# Protein content of formalin-fixed high-grade serous ovarian carcinoma tumors (1 to 305 of 7333)

Tumor-rich areas were cut by hand from formalin-fixed, paraffin-embedded sections of high-grade serous ovarian carcinomas removed at primary debulking surgery. Tumors came from patients whose disease later proved either resistant or sensitive to platinum chemotherapy, and both groups are combined here. Proteins were extracted from the fixed tissue, digested and quantified without labels.

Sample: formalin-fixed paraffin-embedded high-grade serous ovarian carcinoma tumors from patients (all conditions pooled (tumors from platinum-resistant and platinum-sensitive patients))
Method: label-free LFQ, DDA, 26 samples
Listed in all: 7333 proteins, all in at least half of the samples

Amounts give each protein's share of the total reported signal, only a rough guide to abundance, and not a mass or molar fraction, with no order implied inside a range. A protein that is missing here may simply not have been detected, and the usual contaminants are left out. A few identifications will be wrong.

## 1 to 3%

| Gene name | Name |
| --- | --- |
| ACTG1 | Actin, cytoplasmic 2 |
| ALB | Albumin |
| VIM | Vimentin |

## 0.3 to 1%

| Gene | Name |
| --- | --- |
| ACTN4 | Alpha-actinin-4 |
| AHNAK | Neuroblast differentiation-associated protein AHNAK |
| ALDOA | Fructose-bisphosphate aldolase A |
| ANXA2/ANXA2P2 | Annexin A2 |
| ATP5F1A | ATP synthase F(1) complex subunit alpha, mitochondrial |
| COL6A3 | Collagen alpha-3(VI) chain |
| EEF1A1/EEF1A1P5 | Elongation factor 1-alpha 1 |
| EEF2 | Elongation factor 2 |
| ENO1 | Alpha-enolase |
| FLNA | Filamin-A |
| FN1 | Fibronectin |
| GAPDH | Glyceraldehyde-3-phosphate dehydrogenase |
| H1-4 | Histone H1.4 |
| H2AC7 | Histone H2A type 1-D |
| H2BC21 | Histone H2B type 2-E |
| H3C15 | Histone H3.2 |
| H4C1 | Histone H4 |
| HBA1 | Hemoglobin subunit alpha |
| HBB | Hemoglobin subunit beta |
| HNRNPA2B1 | Heterogeneous nuclear ribonucleoproteins A2/B1 |
| HNRNPM | Heterogeneous nuclear ribonucleoprotein M |
| HSP90AB1 | Heat shock protein HSP 90-beta |
| HSP90B1 | Endoplasmin |
| HSPA1B/HSPA1A | Heat shock 70 kDa protein 1B |
| HSPA8 | Heat shock cognate 71 kDa protein |
| HSPD1 | 60 kDa heat shock protein, mitochondrial |
| KRT18 | Keratin, type I cytoskeletal 18 |
| KRT19 | Keratin, type I cytoskeletal 19 |
| KRT8 | Keratin, type II cytoskeletal 8 |
| LMNA | Prelamin-A/C |
| MYH9 | Myosin-9 |
| PGK1 | Phosphoglycerate kinase 1 |
| PKM | Pyruvate kinase PKM |
| PLEC | Plectin |
| PRDX1 | Peroxiredoxin-1 |
| TLN1 | Talin-1 |
| TPI1 | Triosephosphate isomerase |
| TUBA1C | Tubulin alpha-1C chain |
| TUBB4B | Tubulin beta-4B chain |
| YWHAZ | 14-3-3 protein zeta/delta |

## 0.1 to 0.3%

| Gene | Name |
| --- | --- |
| ACTA2/ACTG2 | Actin, aortic smooth muscle |
| ACTN1 | Alpha-actinin-1 |
| ANXA1 | Annexin A1 |
| ANXA5 | Annexin A5 |
| APOA1 | Apolipoprotein A-I |
| ASS1 | Argininosuccinate synthase |
| ATP5F1B | ATP synthase F(1) complex subunit beta, mitochondrial |
| C3 | Complement C3 |
| CALD1 | Caldesmon |
| CALM1 | Calmodulin |
| CALR | Calreticulin |
| CAND1 | Cullin-associated NEDD8-dissociated protein 1 |
| CAP1 | Adenylyl cyclase-associated protein 1 |
| CCT2 | T-complex protein 1 subunit beta |
| CCT8 | T-complex protein 1 subunit theta |
| CFL1 | Cofilin-1 |
| CKAP4 | Cytoskeleton-associated protein 4 |
| CLTC | Clathrin heavy chain 1 |
| COL12A1 | Collagen alpha-1(XII) chain |
| COL1A1 | Collagen alpha-1(I) chain |
| COL1A2 | Collagen alpha-2(I) chain |
| COL6A1 | Collagen alpha-1(VI) chain |
| CSE1L | Exportin-2 |
| DDX5 | Probable ATP-dependent RNA helicase DDX5 |
| DHX9 | ATP-dependent RNA helicase A |
| DPYSL3 | Dihydropyrimidinase-related protein 3 |
| DYNC1H1 | Cytoplasmic dynein 1 heavy chain 1 |
| EEF1D | Elongation factor 1-delta |
| EEF1G | Elongation factor 1-gamma |
| EIF4A1 | Eukaryotic initiation factor 4A-I |
| FASN | Fatty acid synthase |
| FBN1 | Fibrillin-1 |
| FGA | Fibrinogen alpha chain |
| FGB | Fibrinogen beta chain |
| FGG | Fibrinogen gamma chain |
| FLNB | Filamin-B |
| GANAB | Neutral alpha-glucosidase AB |
| GDI2 | Rab GDP dissociation inhibitor beta |
| GPI | Glucose-6-phosphate isomerase |
| GSN | Gelsolin |
| GSTP1 | Glutathione S-transferase P |
| H1-5 | Histone H1.5 |
| H3-7 | Histone H3-7 |
| HADHA | Trifunctional enzyme subunit alpha, mitochondrial |
| HMGB1/HMGB1P1 | High mobility group protein B1 |
| HNRNPA1 | Heterogeneous nuclear ribonucleoprotein A1 |
| HNRNPC | Heterogeneous nuclear ribonucleoproteins C1/C2 |
| HNRNPH1 | Heterogeneous nuclear ribonucleoprotein H |
| HNRNPK | Heterogeneous nuclear ribonucleoprotein K |
| HNRNPL | Heterogeneous nuclear ribonucleoprotein L |
| HNRNPU | Heterogeneous nuclear ribonucleoprotein U |
| HP | Haptoglobin |
| HSP90AA1 | Heat shock protein HSP 90-alpha |
| HSPA5 | Endoplasmic reticulum chaperone BiP |
| HSPA9 | Stress-70 protein, mitochondrial |
| HSPB1 | Heat shock protein beta-1 |
| HSPE1 | 10 kDa heat shock protein, mitochondrial |
| HSPG2 | Basement membrane-specific heparan sulfate proteoglycan core protein |
| IDH2 | Isocitrate dehydrogenase [NADP], mitochondrial |
| IGHA1 | Immunoglobulin heavy constant alpha 1 |
| IGHG1 | Immunoglobulin heavy constant gamma 1 |
| IGKV3-11 |  |
| ILF3 | Interleukin enhancer-binding factor 3 |
| IQGAP1 | Ras GTPase-activating-like protein IQGAP1 |
| KRT7 | Keratin, type II cytoskeletal 7 |
| LDHA | L-lactate dehydrogenase A chain |
| LDHB | L-lactate dehydrogenase B chain |
| LGALS1 | Galectin-1 |
| LMNB1 | Lamin-B1 |
| LRPPRC | Leucine-rich PPR motif-containing protein, mitochondrial |
| MAP4 | Microtubule-associated protein 4 |
| MDH2 | Malate dehydrogenase, mitochondrial |
| MSN | Moesin |
| MYL6 | Myosin light polypeptide 6 |
| NCL | Nucleolin |
| NME2/NME2P1 | Nucleoside diphosphate kinase B |
| NONO | Non-POU domain-containing octamer-binding protein |
| NPM1 | Nucleophosmin |
| NUMA1 | Nuclear mitotic apparatus protein 1 |
| P4HB | Protein disulfide-isomerase |
| PCBP1 | Poly(rC)-binding protein 1 |
| PDIA3 | Protein disulfide-isomerase A3 |
| PDIA4 | Protein disulfide-isomerase A4 |
| PFN1 | Profilin-1 |
| PGAM1 | Phosphoglycerate mutase 1 |
| PHB1 | Prohibitin 1 |
| PHB2 | Prohibitin-2 |
| PPIA | Peptidyl-prolyl cis-trans isomerase A |
| PPIB | Peptidyl-prolyl cis-trans isomerase B |
| PRDX2 | Peroxiredoxin-2 |
| PRDX6 | Peroxiredoxin-6 |
| PRKCSH | Glucosidase 2 subunit beta |
| PRKDC | DNA-dependent protein kinase catalytic subunit |
| PTBP1 | Polypyrimidine tract-binding protein 1 |
| RACK1 | Small ribosomal subunit protein RACK1 |
| RAN | GTP-binding nuclear protein Ran |
| RPL13 | Large ribosomal subunit protein eL13 |
| RPL3 | Large ribosomal subunit protein uL3 |
| RPL4 | Large ribosomal subunit protein uL4 |
| RPL6 | Large ribosomal subunit protein eL6 |
| RPL7 | Large ribosomal subunit protein uL30 |
| RPL7A | Large ribosomal subunit protein eL8 |
| RPL8 | Large ribosomal subunit protein uL2 |
| RPN1 | Dolichyl-diphosphooligosaccharide--protein glycosyltransferase subunit 1 |
| RPS18 | Small ribosomal subunit protein uS13 |
| RPS19 | Small ribosomal subunit protein eS19 |
| RPS2 | Small ribosomal subunit protein uS5 |
| RPS3 | Small ribosomal subunit protein uS3 |
| RPS3A | Small ribosomal subunit protein eS1 |
| RPS4X | Small ribosomal subunit protein eS4, X isoform |
| RPS9 | Small ribosomal subunit protein uS4 |
| RPSA | Small ribosomal subunit protein uS2 |
| RRBP1 | Ribosome-binding protein 1 |
| S100A6 | Protein S100-A6 |
| SERPINA1 | Alpha-1-antitrypsin |
| SERPINH1 | Serpin H1 |
| SFPQ | Splicing factor, proline- and glutamine-rich |
| SLC25A5 | ADP/ATP translocase 2 |
| SND1 | Staphylococcal nuclease domain-containing protein 1 |
| SPTAN1 | Spectrin alpha chain, non-erythrocytic 1 |
| SPTBN1 | Spectrin beta chain, non-erythrocytic 1 |
| STIP1 | Stress-induced-phosphoprotein 1 |
| TAGLN | Transgelin |
| TAGLN2 | Transgelin-2 |
| TF | Serotransferrin |
| TKT | Transketolase |
| TPM3 | Tropomyosin alpha-3 chain |
| TPM4 | Tropomyosin alpha-4 chain |
| TRIM28 | Transcription intermediary factor 1-beta |
| TUBB | Tubulin beta chain |
| TUFM | Elongation factor Tu, mitochondrial |
| UBA1 | Ubiquitin-like modifier-activating enzyme 1 |
| UBA52/UBB | Ubiquitin-ribosomal protein eL40 fusion protein |
| VCL | Vinculin |
| VCP | Transitional endoplasmic reticulum ATPase |
| XRCC6 | X-ray repair cross-complementing protein 6 |
| YWHAB | 14-3-3 protein beta/alpha |
| YWHAE | 14-3-3 protein epsilon |

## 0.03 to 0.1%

| Gene | Description |
| --- | --- |
| A2M | Alpha-2-macroglobulin |
| ACO2 | Aconitate hydratase, mitochondrial |
| ACTR3 | Actin-related protein 3 |
| AHCY | Adenosylhomocysteinase |
| AIFM1 | Apoptosis-inducing factor 1, mitochondrial |
| ANXA6 | Annexin A6 |
| APEX1 | DNA repair nuclease/redox regulator APEX1 |
| ARF1/ARF3 | ADP-ribosylation factor 1 |
| ARPC1B | Actin-related protein 2/3 complex subunit 1B |
| ATIC | Bifunctional purine biosynthesis protein ATIC |
| ATP1A1 | Sodium/potassium-transporting ATPase subunit alpha-1 |
| C4B | Complement C4-B |
| CANX | Calnexin |
| CAPG | Macrophage-capping protein |
| CAPZB | F-actin-capping protein subunit beta |
| CCT3 | T-complex protein 1 subunit gamma |
| CCT4 | T-complex protein 1 subunit delta |
| CCT5 | T-complex protein 1 subunit epsilon |
| CCT6A | T-complex protein 1 subunit zeta |
| CLIC1 | Chloride intracellular channel protein 1 |
| CNDP2 | Cytosolic non-specific dipeptidase |
| COL6A2 | Collagen alpha-2(VI) chain |
| COPA | Coatomer subunit alpha |
| CS | Citrate synthase, mitochondrial |
| CTNNA1 | Catenin alpha-1 |
| CTSB | Cathepsin B |
| CTSD | Cathepsin D |
| DARS1 | Aspartate--tRNA ligase, cytoplasmic |
| DDX17 | Probable ATP-dependent RNA helicase DDX17 |
| DDX39B | Spliceosome RNA helicase DDX39B |
| DPYSL5 | Dihydropyrimidinase-related protein 5 |
| DSP | Desmoplakin |
| EIF3A | Eukaryotic translation initiation factor 3 subunit A |
| EIF4A3 | Eukaryotic initiation factor 4A-III |
| EIF4G1 | Eukaryotic translation initiation factor 4 gamma 1 |
| EIF5A/EIF5AL1 | Eukaryotic translation initiation factor 5A-1 |
| EMILIN1 | EMILIN-1 |
| EPRS1 | Bifunctional glutamate/proline--tRNA ligase |
| FKBP4 | Peptidyl-prolyl cis-trans isomerase FKBP4 |
| FSCN1 | Fascin |
| FUBP1 | Far upstream element-binding protein 1 |
| GLUD1 | Glutamate dehydrogenase 1, mitochondrial |
| H1-0 | Histone H1.0 |
| HADHB | Trifunctional enzyme subunit beta, mitochondrial |
| HBD | Hemoglobin subunit delta |
| HDGF | Hepatoma-derived growth factor |
| HDLBP | Vigilin |
| HNRNPA3 | Heterogeneous nuclear ribonucleoprotein A3 |
| HNRNPD | Heterogeneous nuclear ribonucleoprotein D0 |
| HNRNPR | Heterogeneous nuclear ribonucleoprotein R |
| HNRNPUL2 | Heterogeneous nuclear ribonucleoprotein U-like protein 2 |
| HP1BP3 | Heterochromatin protein 1-binding protein 3 |
| HSD17B10 | 3-hydroxyacyl-CoA dehydrogenase type-2 |
| HSPA4 | Heat shock 70 kDa protein 4 |
| HUWE1 | E3 ubiquitin-protein ligase HUWE1 |
| HYOU1 | Hypoxia up-regulated protein 1 |
| IDH1 | Isocitrate dehydrogenase [NADP] cytoplasmic |
| ILF2 | Interleukin enhancer-binding factor 2 |
| IMMT | MICOS complex subunit MIC60 |
| KHSRP | Far upstream element-binding protein 2 |
| KPNB1 | Importin subunit beta-1 |
| LAP3 | Cytosol aminopeptidase |
| LASP1 | LIM and SH3 domain protein 1 |
| LCP1 | Plastin-2 |
| LUM | Lumican |
| MACROH2A1 | Core histone macro-H2A.1 |
| MATR3 | Matrin-3 |
| MDH1 | Malate dehydrogenase, cytoplasmic |
| MVP | Major vault protein |
| MYH10 | Myosin-10 |
| MYOF | Myoferlin |
| PA2G4 | Proliferation-associated protein 2G4 |
| PABPC1/PABPC3 | Polyadenylate-binding protein 1 |
| PARK7 | Parkinson disease protein 7 |
| PARP1 | Poly [ADP-ribose] polymerase 1 |
| PCBP2 | Poly(rC)-binding protein 2 |
| PDIA6 | Protein disulfide-isomerase A6 |
| PEBP1 | Phosphatidylethanolamine-binding protein 1 |
| PHGDH | D-3-phosphoglycerate dehydrogenase |
| PML | Protein PML |
| POSTN | Periostin |
| PRDX5 | Peroxiredoxin-5, mitochondrial |
| PRPF8 | Pre-mRNA-processing-splicing factor 8 |
| PSME1 | Proteasome activator complex subunit 1 |
| PTMA | Prothymosin alpha |
| RALY | RNA-binding protein Raly |
| RBMX | RNA-binding motif protein, X chromosome |
| RPL10A | Large ribosomal subunit protein uL1 |
| RPL15 | Large ribosomal subunit protein eL15 |
| RPL18 | Large ribosomal subunit protein eL18 |
| RPL23A | Large ribosomal subunit protein uL23 |
| RPL5 | Large ribosomal subunit protein uL18 |
| RPLP0/RPLP0P6 | Large ribosomal subunit protein uL10 |
| RPLP2 | Large ribosomal subunit protein P2 |
| RPS11 | Small ribosomal subunit protein uS17 |
| RPS13 | Small ribosomal subunit protein uS15 |
| RPS14 | Small ribosomal subunit protein uS11 |
| RPS16 | Small ribosomal subunit protein uS9 |
| RPS25 | Small ribosomal subunit protein eS25 |
| RPS5 | Small ribosomal subunit protein uS7 |
| RPS6 | Small ribosomal subunit protein eS6 |
| RPS7 | Small ribosomal subunit protein eS7 |
| RPS8 | Small ribosomal subunit protein eS8 |
| S100A11 | Protein S100-A11 |
| SAMHD1 | Deoxynucleoside triphosphate triphosphohydrolase SAMHD1 |
| SERPINA3 | Alpha-1-antichymotrypsin |
| SET | Protein SET |
| SLC25A3 | Solute carrier family 25 member 3 |
| SNRNP200 | U5 small nuclear ribonucleoprotein 200 kDa helicase |
| STAT1 | Signal transducer and activator of transcription 1-alpha/beta |
| TALDO1 | Transaldolase |
| TCP1 | T-complex protein 1 subunit alpha |
| TGFBI | Transforming growth factor-beta-induced protein ig-h3 |
| TGM2 | Protein-glutamine gamma-glutamyltransferase 2 |
| TMSB4X | Thymosin beta-4 |
| TXN | Thioredoxin |
| TYMP | Thymidine phosphorylase |
| VCAN | Versican core protein |
| VDAC2 | Non-selective voltage-gated ion channel VDAC2 |
| WDR1 | WD repeat-containing protein 1 |
| XRCC5 | X-ray repair cross-complementing protein 5 |
| YBX1 | Y-box-binding protein 1 |
| YWHAG | 14-3-3 protein gamma |
| YWHAQ | 14-3-3 protein theta |

The epithelial keratins 8, 18 and 19 rank near stromal vimentin, fibronectin and collagen VI, which is expected for carcinoma tissue that contains supporting stroma. Albumin, hemoglobin and complement C3 rank high because tissue holds blood and interstitial fluid.